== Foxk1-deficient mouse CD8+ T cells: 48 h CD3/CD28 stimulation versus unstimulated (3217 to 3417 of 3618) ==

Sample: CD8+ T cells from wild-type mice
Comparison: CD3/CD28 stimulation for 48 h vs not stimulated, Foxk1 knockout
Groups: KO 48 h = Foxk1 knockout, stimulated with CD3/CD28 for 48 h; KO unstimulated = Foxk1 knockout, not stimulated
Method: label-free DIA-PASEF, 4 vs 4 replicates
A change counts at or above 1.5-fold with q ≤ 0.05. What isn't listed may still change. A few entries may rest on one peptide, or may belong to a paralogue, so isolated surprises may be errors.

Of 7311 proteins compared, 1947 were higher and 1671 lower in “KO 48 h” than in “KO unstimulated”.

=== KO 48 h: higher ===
Phax (Phosphorylated adapter RNA export protein): 1.6×, 4/4 agree; Mrpl30 (Large ribosomal subunit protein uL30m): 1.6×, 4/4 agree; Oga (Protein O-GlcNAcase): 1.6×, 4/4 agree; Zcchc10 (Zinc finger CCHC domain-containing protein 10): 1.6×, 4/4 agree; Pi4ka (Phosphatidylinositol 4-kinase alpha): 1.6×, 4/4 agree; Prps1 (Ribose-phosphate pyrophosphokinase 1): 1.6×, 4/4 agree; Rps17 (Small ribosomal subunit protein eS17): 1.6×, 4/4 agree; Polr3b (DNA-directed RNA polymerase III subunit RPC2): 1.6×, 4/4 agree; Wdr53 (WD repeat-containing protein 53): 1.6×, 4/4 agree; Rpl35 (Large ribosomal subunit protein uL29): 1.6×, 4/4 agree; Rfx7 (DNA-binding protein RFX7): 1.6×, 4/4 agree; Dcakd (Dephospho-CoA kinase domain-containing protein): 1.6×, 4/4 agree; Edem3 (ER degradation-enhancing alpha-mannosidase-like protein 3): 1.6×, 4/4 agree; Psmc6 (26S proteasome regulatory subunit 10B): 1.6×, 4/4 agree; Ogt (UDP-N-acetylglucosamine--peptide N-acetylglucosaminyltransferase 110 kDa subunit): 1.6×, 4/4 agree; Selenok (Selenoprotein K): 1.6×, 4/4 agree; Nt5c2 (Cytosolic purine 5'-nucleotidase): 1.6×, 4/4 agree; Rtel1 (Regulator of telomere elongation helicase 1): 1.6×, 4/4 agree; Pcyt2 (Ethanolamine-phosphate cytidylyltransferase): 1.6×, 4/4 agree; Mrpl42 (Large ribosomal subunit protein mL42): 1.6×, 4/4 agree.
Slc35a4 (Solute carrier family 35, member A4): 1.6×, 4/4 agree; Tango6 (Transport and Golgi organization protein 6 homolog): 1.6×, 4/4 agree; Lmo4 (LIM domain transcription factor LMO4): 1.6×, 4/4 agree; Tars1 (Threonine--tRNA ligase 1, cytoplasmic): 1.6×, 4/4 agree; Slc12a4 (Solute carrier family 12 member 4): 1.6×, 4/4 agree; Nfkbia (NF-kappa-B inhibitor alpha): 1.6×, 4/4 agree; Ttc13 (Tetratricopeptide repeat domain 13): 1.6×, 4/4 agree; Emc8 (ER membrane protein complex subunit 8): 1.6×, 4/4 agree; Rangap1 (Ran GTPase-activating protein 1): 1.6×, 4/4 agree; Imp4 (U3 small nucleolar ribonucleoprotein protein IMP4): 1.6×, 4/4 agree; Sco1 (Protein SCO1 homolog, mitochondrial): 1.6×, 4/4 agree; Nol6 (Nucleolar protein 6): 1.6×, 4/4 agree; Mink1 (Misshapen-like kinase 1): 1.6×, 4/4 agree; Rpl4 (Large ribosomal subunit protein uL4): 1.6×, 4/4 agree; Utp14a (U3 small nucleolar RNA-associated protein 14 homolog A): 1.6×, 4/4 agree; Pdzd11 (PDZ domain-containing protein 11): 1.6×, 4/4 agree; Hsph1 (Heat shock protein 105 kDa): 1.6×, 4/4 agree; Aimp1 (Aminoacyl tRNA synthase complex-interacting multifunctional protein 1): 1.6×, 4/4 agree; Ptcd3 (Small ribosomal subunit protein mS39): 1.6×, 4/4 agree; Pcm1 (Pericentriolar material 1 protein): 1.6×, 4/4 agree.
Kif3b (Kinesin-like protein KIF3B): 1.6×, 4/4 agree; Adam10 (Disintegrin and metalloproteinase domain-containing protein 10): 1.6×, 4/4 agree; Rpl10a (Ribosomal protein): 1.6×, 4/4 agree; Mlh1 (DNA mismatch repair protein Mlh1): 1.6×, 4/4 agree; Mrpl49 (Large ribosomal subunit protein mL49): 1.6×, 4/4 agree; Serhl (Serine hydrolase-like protein): 1.6×, 4/4 agree; Nrdc (Nardilysin): 1.6×, 4/4 agree; Rpl36a (Large ribosomal subunit protein eL42): 1.6×, 4/4 agree; Sirt4 (NAD-dependent protein lipoamidase sirtuin-4, mitochondrial): 1.6×, 4/4 agree; Taco1 (Translational activator of cytochrome c oxidase 1): 1.6×, 4/4 agree; Hnrnpa1 (Heterogeneous nuclear ribonucleoprotein A1): 1.6×, 4/4 agree; Rars2 (Probable arginine--tRNA ligase, mitochondrial): 1.6×, 4/4 agree; Mrpl2 (Large ribosomal subunit protein uL2m): 1.6×, 4/4 agree; Tpmt (Thiopurine S-methyltransferase): 1.6×, 4/4 agree; Zc3h12d (Zinc finger CCCH type containing 12D): 1.6×, 4/4 agree; Vmp1 (Vacuole membrane protein 1): 1.6×, 4/4 agree; Dhx30 (ATP-dependent RNA helicase DHX30): 1.6×, 4/4 agree; Cd27 (CD27 antigen): 1.6×, 4/4 agree; Tnpo3 (Transportin-3): 1.6×, 4/4 agree; Urb2 (URB2 ribosome biogenesis 2 homolog (S. cerevisiae)): 1.6×, 4/4 agree.
8030462N17Rik (RIKEN cDNA 8030462N17 gene): 1.6×, 4/4 agree; Sbno1 (Sbno1 protein): 1.6×, 4/4 agree; Rabggta (Geranylgeranyl transferase type-2 subunit alpha): 1.6×, 4/4 agree; Camsap1 (Calmodulin-regulated spectrin-associated protein 1): 1.6×, 4/4 agree; Eif1ax (Eukaryotic translation initiation factor 1A, X-chromosomal): 1.6×, 4/4 agree; Map3k1 (Mitogen-activated protein kinase kinase kinase 1): 1.6×, 4/4 agree; Focad (Focadhesin): 1.6×, 4/4 agree; Afg2a (ATPase family gene 2 protein homolog A): 1.6×, 4/4 agree; Akt1 (RAC-alpha serine/threonine-protein kinase): 1.6×, 4/4 agree; Ppfia1 (Ppfia1 protein): 1.6×, 4/4 agree; Extl3 (Exostoses (Multiple)-like 3): 1.6×, 4/4 agree; Eif3e (Eukaryotic translation initiation factor 3 subunit E): 1.6×, 4/4 agree; Kdm4c (Lysine-specific demethylase 4C): 1.6×, 4/4 agree; Prr14l (Proline rich 14-like): 1.6×, 4/4 agree; Mrps18b (Small ribosomal subunit protein mS40): 1.6×, 4/4 agree; Nsun2 (RNA cytosine C(5)-methyltransferase NSUN2): 1.6×, 4/4 agree; Rexo1 (RNA exonuclease 1 homolog): 1.6×, 4/4 agree; Btaf1 (B-TFIID TATA-box binding protein associated factor 1): 1.6×, 4/4 agree; Pex6 (Peroxisomal ATPase PEX6): 1.6×, 4/4 agree; Metap2 (Methionine aminopeptidase 2): 1.6×, 4/4 agree.
Agpat5 (1-acyl-sn-glycerol-3-phosphate acyltransferase epsilon): 1.6×, 4/4 agree; Kcmf1 (E3 ubiquitin-protein ligase KCMF1): 1.6×, 4/4 agree; Psme4 (Proteasome activator complex subunit 4): 1.6×, 4/4 agree; Rpl8 (Large ribosomal subunit protein uL2): 1.6×, 4/4 agree; Tex10 (Testis-expressed protein 10): 1.6×, 4/4 agree; Armc1 (Armadillo repeat-containing protein 1): 1.6×, 4/4 agree; Traf6 (TNF receptor-associated factor 6): 1.6×, 4/4 agree; Hsp90b1 (Endoplasmin): 1.6×, 4/4 agree; Mrps27 (Small ribosomal subunit protein mS27): 1.6×, 4/4 agree; Zdhhc5 (Palmitoyltransferase ZDHHC5): 1.6×, 4/4 agree; Rnf123 (E3 ubiquitin-protein ligase RNF123): 1.6×, 4/4 agree; Phf6 (PHD finger protein 6): 1.6×, 4/4 agree; Wwp2 (NEDD4-like E3 ubiquitin-protein ligase WWP2): 1.6×, 4/4 agree; Pecr (Peroxisomal trans-2-enoyl-CoA reductase): 1.6×, 4/4 agree; Hyls1 (Centriolar and ciliogenesis-associated protein HYLS1): 1.6×, 4/4 agree; Mphosph10 (U3 small nucleolar ribonucleoprotein protein MPP10): 1.6×, 4/4 agree; Ell (RNA polymerase II elongation factor ELL): 1.6×, 4/4 agree; Eef1a1 (Elongation factor 1-alpha 1): 1.6×, 4/4 agree; Abcf1 (ATP-binding cassette sub-family F member 1): 1.6×, 4/4 agree; Szrd1 (SUZ RNA-binding domain-containing): 1.6×, 4/4 agree.

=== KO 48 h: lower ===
Basp1 (Brain acid soluble protein 1): 1.6×, 4/4 agree; Dpp8 (Dipeptidyl peptidase 8): 1.6×, 4/4 agree; Gga1 (ADP-ribosylation factor-binding protein GGA1): 1.6×, 4/4 agree; Nedd8 (Ubiquitin-like protein NEDD8): 1.6×, 4/4 agree; Klf13 (Krueppel-like factor 13): 1.6×, 4/4 agree; Gmeb2 (Glucocorticoid modulatory element-binding protein 2): 1.6×, 4/4 agree; Abracl (Costars family protein ABRACL): 1.6×, 4/4 agree; Arid1a (AT-rich interactive domain-containing protein 1A): 1.6×, 4/4 agree; Acadl (Long-chain specific acyl-CoA dehydrogenase, mitochondrial): 1.6×, 4/4 agree; Srd5a3 (Polyprenal reductase): 1.6×, 4/4 agree.
Rinl (Ras and Rab interactor-like protein): 1.6×, 4/4 agree; Nadsyn1 (Glutamine-dependent NAD(+) synthetase): 1.6×, 4/4 agree; Irgq (Immunity-related GTPase family Q protein): 1.6×, 3/3 agree; Ndufa10 (NADH dehydrogenase [ubiquinone] 1 alpha subcomplex subunit 10, mitochondrial): 1.6×, 4/4 agree; Ndufs4 (NADH dehydrogenase [ubiquinone] iron-sulfur protein 4, mitochondrial): 1.6×, 4/4 agree; Api5 (Apoptosis inhibitor 5): 1.6×, 4/4 agree; Sephs2 (Selenide, water dikinase 2): 1.6×, 4/4 agree; Tagln2 (Transgelin-2): 1.6×, 4/4 agree; Wdr82 (WD repeat-containing protein 82): 1.6×, 4/4 agree; Atp5pd (ATP synthase peripheral stalk subunit d, mitochondrial): 1.6×, 4/4 agree.
Numb (Protein numb homolog): 1.6×, 4/4 agree; Scrn2 (Secernin-2): 1.6×, 4/4 agree; Srrt (Serrate RNA effector molecule homolog): 1.6×, 4/4 agree; Armt1 (Damage-control phosphatase ARMT1): 1.6×, 4/4 agree; Ccar1 (Cell division cycle and apoptosis regulator protein 1): 1.6×, 4/4 agree; Tex264 (Testis-expressed protein 264 homolog): 1.6×, 4/4 agree; Ptk2 (Focal adhesion kinase 1): 1.6×, 3/3 agree; Sp3 (Transcription factor Sp3): 1.6×, 4/4 agree; Cpsf7 (Cleavage and polyadenylation specificity factor subunit 7): 1.6×, 4/4 agree; Ikzf3 (Zinc finger protein Aiolos): 1.6×, 4/4 agree.
Bid (BH3-interacting domain death agonist): 1.6×, 4/4 agree; Necap2 (Adaptin ear-binding coat-associated protein 2): 1.6×, 4/4 agree; Apbb1ip (Amyloid beta A4 precursor protein-binding family B member 1-interacting protein): 1.6×, 4/4 agree; Ndufb10 (NADH dehydrogenase [ubiquinone] 1 beta subcomplex subunit 10): 1.6×, 4/4 agree; Tut7 (Terminal uridylyltransferase 7): 1.6×, 4/4 agree; Prkag1 (5'-AMP-activated protein kinase subunit gamma-1): 1.6×, 4/4 agree; Map3k2 (Mitogen-activated protein kinase kinase kinase 2): 1.6×, 4/4 agree; Hnrnpa3 (Heterogeneous nuclear ribonucleoprotein A3): 1.6×, 4/4 agree; Cntrl (Centriolin): 1.6×, 4/4 agree; Gnai2 (Guanine nucleotide-binding protein G(i) subunit alpha-2): 1.6×, 4/4 agree.
Mmtag2 (Multiple myeloma tumor-associated protein 2 homolog): 1.6×, 4/4 agree; Acot9 (Acyl-coenzyme A thioesterase 9, mitochondrial): 1.6×, 4/4 agree; Slc44a2 (Choline transporter-like protein 2): 1.6×, 4/4 agree; Nemp1 (Nuclear envelope integral membrane protein 1): 1.6×, 4/4 agree; Spcs2 (Signal peptidase complex subunit 2): 1.6×, 4/4 agree; Flad1 (FAD synthase): 1.6×, 4/4 agree; Rbm15b (Putative RNA-binding protein 15B): 1.6×, 4/4 agree; Nhlrc3 (NHL repeat-containing protein 3): 1.6×, 4/4 agree; Smc3 (Structural maintenance of chromosomes protein 3): 1.6×, 4/4 agree; Smarce1 (SWI/SNF-related matrix-associated actin-dependent regulator of chromatin subfamily E member 1): 1.6×, 4/4 agree.
Ppil4 (Peptidyl-prolyl cis-trans isomerase-like 4): 1.6×, 4/4 agree; Uchl3 (Ubiquitin carboxyl-terminal hydrolase isozyme L3): 1.6×, 4/4 agree; Pafah1b3 (Platelet-activating factor acetylhydrolase IB subunit alpha1): 1.6×, 4/4 agree; Myo9b (Myosin IXb): 1.6×, 4/4 agree; Dock8 (Dedicator of cytokinesis protein 8): 1.6×, 4/4 agree; Usp5 (Ubiquitin carboxyl-terminal hydrolase): 1.6×, 4/4 agree; Hmg20a (High mobility group protein 20A): 1.6×, 4/4 agree; Exosc9 (Exosome complex component RRP45): 1.6×, 4/4 agree; Hnrnpr (Heterogeneous nuclear ribonucleoprotein R): 1.6×, 4/4 agree; Hmgb2 (High mobility group protein B2): 1.6×, 4/4 agree.
Gosr2 (Golgi SNAP receptor complex member 2): 1.6×, 4/4 agree; Cd2ap (CD2-associated protein): 1.6×, 4/4 agree; Rras (Ras-related protein R-Ras): 1.6×, 4/4 agree; Plekhf2 (Pleckstrin homology domain-containing family F member 2): 1.6×, 4/4 agree; Mier1 (Mesoderm induction early response protein 1): 1.6×, 4/4 agree; Exog (Nuclease EXOG, mitochondrial): 1.6×, 4/4 agree; Slc43a2 (Large neutral amino acids transporter small subunit 4): 1.6×, 4/4 agree; B3gat3 (Galactosylgalactosylxylosylprotein 3-beta-glucuronosyltransferase 3): 1.6×, 4/4 agree; Phrf1 (PHD and RING finger domain-containing protein 1): 1.6×, 4/4 agree; Actl6a (Actin-like protein 6A): 1.6×, 4/4 agree.
Stag1 (Cohesin subunit SA-1): 1.6×, 4/4 agree; Scamp3 (Secretory carrier-associated membrane protein 3): 1.6×, 4/4 agree; Fhod1 (FH1/FH2 domain-containing protein 1): 1.6×, 4/4 agree; Atp5f1a (ATP synthase F(1) complex subunit alpha, mitochondrial): 1.6×, 4/4 agree; Clec2d (C-type lectin domain family 2 member D): 1.6×, 4/4 agree; Tmed8 (Protein TMED8): 1.6×, 4/4 agree; Rala (Ras-related protein Ral-A): 1.6×, 4/4 agree; Snrpa1 (U2 small nuclear ribonucleoprotein A'): 1.6×, 4/4 agree; Opa1 (Dynamin-like GTPase OPA1, mitochondrial): 1.6×, 4/4 agree; C1galt1 (Glycoprotein-N-acetylgalactosamine 3-beta-galactosyltransferase 1): 1.6×, 4/4 agree.
Dctn1 (Dynactin subunit 1): 1.6×, 4/4 agree; Arpc2 (Actin-related protein 2/3 complex subunit 2): 1.6×, 4/4 agree; Gcc1 (GRIP and coiled-coil domain-containing protein 1): 1.6×, 4/4 agree; H1-4 (Histone H1.4): 1.6×, 4/4 agree; rp9 (Retinitis pigmentosa 9 protein homolog): 1.6×, 4/4 agree; Rap1b (Ras-related protein Rap-1b): 1.6×, 4/4 agree; Tmbim6 (Bax inhibitor 1): 1.6×, 4/4 agree; Phf14 (PHD finger protein 14): 1.6×, 4/4 agree; Pdp1 (Pyruvate dehydrogenase phosphatase catalytic subunit 1): 1.6×, 4/4 agree; Fyco1 (FYVE and coiled-coil domain-containing protein 1): 1.6×, 4/4 agree.
Cox7b (Cytochrome c oxidase subunit 7B, mitochondrial): 1.6×, 4/4 agree; Ppm1a (Protein phosphatase 1A): 1.6×, 4/4 agree; Armc10 (Armadillo repeat-containing protein 10): 1.6×, 4/4 agree; Ccdc93 (Coiled-coil domain-containing protein 93): 1.6×, 4/4 agree; Zmym3 (Zinc finger MYM-type protein 3): 1.6×, 4/4 agree; Phpt1 (14 kDa phosphohistidine phosphatase): 1.5×, 4/4 agree; Rnpc3 (RNA-binding region-containing protein 3): 1.5×, 4/4 agree; Sh3glb2 (Endophilin-B2): 1.5×, 4/4 agree; Reps1 (RalBP1-associated Eps domain-containing protein 1): 1.5×, 4/4 agree; Antxr2 (Anthrax toxin receptor 2): 1.5×, 3/3 agree.
Tmpo (Lamina-associated polypeptide 2, isoforms alpha/zeta): 1.5×, 4/4 agree.